# Vav3 (Guanine nucleotide exchange factor VAV3), Mus musculus [Q9R0C8]

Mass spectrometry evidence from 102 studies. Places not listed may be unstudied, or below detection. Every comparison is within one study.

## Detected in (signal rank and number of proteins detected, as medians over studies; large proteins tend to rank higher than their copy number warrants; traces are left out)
- visceral adipose tissue — #610 of 8700 (1 study)
- subcutaneous adipose tissue — #990 of 8700 (1 study)
- spinal cord neural stem cells — #1100 of 5400 (1 study)
- blood myeloid cells — #1200 of 6000 (1 study)
- MutuDC cells — #1300 of 6400 (1 study)
- MIN6 cells — #1500 of 8300 (1 study)
- blood progenitor cells — #1700 of 8300 (1 study)
- lung neutrophils — #1300 of 4200 (1 study)
- B cells — #1900 of 7000 (2 studies, 360 to 3500)
- bone marrow neutrophils — #1500 of 4200 (1 study)
- Hoxb8-FL cells — #1200 of 2600 (1 study)
- thalamus — #2300 of 8800 (1 study)
- preosteoclasts — #2100 of 5600 (1 study)
- glomeruli — #2800 of 9700 (1 study)
- bone marrow-derived macrophages — #2300 of 6200 (8 studies, middle half 1700 to 2600)
- liver endothelial cells — #1800 of 4100 (1 study)
- Hoxb8 progenitor cells — #2000 of 4800 (1 study)
- AML cells — #2200 of 5600 (1 study)
- immortalized macrophages — #2100 of 4900 (1 study)
- hematopoietic progenitor cells — #2400 of 6600 (1 study)
- bone marrow inflammatory monocytes — #2600 of 6700 (1 study)
- immortalized bone marrow-derived macrophages — #2100 of 4400 (3 studies, 2100 to 4000)
- activated B cells — #2900 of 7800 (2 studies, 1600 to 4100)
- liver sinusoidal endothelial cells — #2700 of 6500 (1 study)
- J774A.1 cells — #2600 of 5900 (1 study)
- spinal cord macrophages — #3100 of 8400 (1 study)
- Hoxb8-derived neutrophils — #2100 of 3900 (1 study)
- bone marrow — #3000 of 7600 (2 studies, 2800 to 3200)
- activated CD4+ T cells — #2400 of 4600 (2 studies, 2200 to 2600)
- neural stem cells — #2300 of 4000 (1 study)
- synovial fluid cells — #2100 of 3100 (1 study)
- lymph node T cells — #3100 of 7000 (1 study)
- embryo head — #3200 of 7400 (1 study)
- Hoxb8-derived macrophages — #2700 of 5100 (2 studies, 2500 to 2800)
- bone marrow monocytes — #2400 of 4100 (1 study)
- cerebellum — #3200 of 6900 (1 study)
- spinal cord stem cell cultures — #2700 of 4900 (1 study)
- BV-2 cells — #3300 of 7100 (2 studies, 3200 to 3300)
- retina — #3500 of 7300 (1 study)
- peritoneal macrophages — #3400 of 6800 (1 study)
- bEnd.3 cells — #3200 of 5600 (1 study)
- gonadal white adipocytes — #3800 of 7600 (1 study)
- splenic red pulp macrophages — #3500 of 6400 (1 study)
- brain — #3600 of 6900 (10 studies, middle half 2800 to 4000)
- striatum — #3700 of 7200 (4 studies, 3100 to 5000)
- spleen — #3800 of 7400 (4 studies, 3100 to 5300)
- hippocampus — #3900 of 7500 (2 studies, 3800 to 4100)
- cytotoxic T cells — #3600 of 6300 (2 studies, 3300 to 4000)
- peritoneal exudate cells — #3200 of 4700 (1 study)
- BMA3.1A7 cells — #3500 of 5500 (1 study)
- midbrain — #3400 of 5100 (1 study)
- femur — #3800 of 6200 (1 study)
- RAW264.7 cells — #3700 of 5700 (2 studies, 3600 to 3800)
- lung — #4300 of 7700 (4 studies, 3400 to 4800)
- CD4+ T cells — #4200 of 7400 (2 studies, 4000 to 4500)
- pelvis — #3900 of 6100 (1 study)
- mini-oocytes — #3800 of 6000 (1 study)
- CD8+ T cells — #4400 of 7700 (4 studies, 3600 to 5400)
- IMG microglial cells — #4500 of 7700 (2 studies, 3900 to 5100)
- LM3 cells — #3900 of 5800 (1 study)
- Th2 cells — #4500 of 7200 (2 studies, 4000 to 4900)
- forearm bone — #4300 of 6400 (1 study)
- thoracic aorta — #5100 of 7900 (1 study)
- C2C12 cells — #5000 of 7200 (1 study)
- cerebral cortex — #5300 of 7800 (2 studies, 4800 to 5800)
- liver — #5700 of 8800 (2 studies, 4900 to 6500)
- kidney — #6600 of 11000 (1 study)

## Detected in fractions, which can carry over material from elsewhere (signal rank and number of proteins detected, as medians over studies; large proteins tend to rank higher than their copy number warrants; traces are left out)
- bone marrow, cytoplasm — #840 of 7300 (1 study)

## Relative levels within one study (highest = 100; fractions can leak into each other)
- BV-2 cells 100, cultured microglia 8
- brain 100, liver 47, kidney 45

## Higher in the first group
- primary B cells from mouse lymph nodes, activated in culture; rapamycin vs no rapamycin, both with anti-IgM + anti-CD40 + IL-4: 1.8× (n=3)
- primary B cells from mouse lymph nodes; activated vs naive: 2.4× (n=3)
- B cells purified from lymph nodes of adult C57BL/6 mice; anti-CD40 (40 h) vs naive: 1.5× (n=3)
- B cells purified from lymph nodes of adult C57BL/6 mice; anti-IgM (40 h) vs naive: 2.5× (n=3)
- B cells purified from lymph nodes of adult C57BL/6 mice; anti-IgM + anti-CD40 (40 h) vs naive: 1.9× (n=3)
- B cells purified from lymph nodes of adult C57BL/6 mice; anti-IgM + anti-CD40 + IL-4 (40 h) vs naive: 2.5× (n=3)
- B cells purified from lymph nodes of adult C57BL/6 mice; anti-IgM + IL-4 (40 h) vs naive: 2.5× (n=3)
- CD8 T cells sorted from lymph nodes of P14 TCR-transgenic mice after in vitro peptide stimulation; PD184352 (2 uM) vs no inhibitor, both GP33-stimulated for 24 h: 5.3× (n=3)
- decellularized extracellular matrix of colon from mice; DSS colitis day 10 vs healthy: 2.9× (n=5)
- pancreas of mice; cerulein-induced acute pancreatitis vs sham: quantified only in AP (n=6)
- mouse RAW264.7 macrophage cell line; IL-4 (48 h) vs untreated: 2.3× (n=3, technical repeats)
- right ventricle of mice; Pkp2 conditional knockout vs control: 1.7× (n=5)
- visceral white adipose tissue of adult male C57BL/6 mice; high-fat diet vs control diet: 3.2× (n=6)
- visceral white adipose tissue of adult male C57BL/6 mice; high-fat diet in low responders vs control diet: 2.4× (n=6)

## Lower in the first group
- splenic CD23+ B cells from mice, purified and stimulated in vitro; TLR9 ligand added vs none, in wild-type B cells stimulated with anti-IgM and anti-CD40: 3.4× (n=4)
- splenic CD23+ B cells from mice, purified and stimulated in vitro; TLR9 ligand added vs none, in Rock1 knockout B cells stimulated with anti-IgM and anti-CD40: 3.3× (n=4)
- primary CD4+ T cells from mice transduced with an empty vector; CD3/CD28 activation for 48 h vs non-stimulated, empty vector: 1.7× (n=4)
- mouse EPP2 pancreatic cancer cells with doxycycline-induced Cas9; Ctu1 knockout vs control, both with 50 nM rapamycin: 1.5× (n=5)
- in vitro polarised CD4+ T cells from spleen and lymph nodes of mice; pathogenic Th2 (TSLP + anti-GITR) vs classical Th2 polarisation, in HDAC1 knockout cells: 1.3× (n=4)

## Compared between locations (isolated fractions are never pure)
- Mus musculus; kidney vs brain: 2.3× lower (n=2)
- Mus musculus; liver vs brain: 2.1× lower (n=2)
- Mus musculus; pDC vs cDC1: 2.2× lower (n=4)
- Mus musculus; pDC vs cDC2: 1.6× lower (n=4)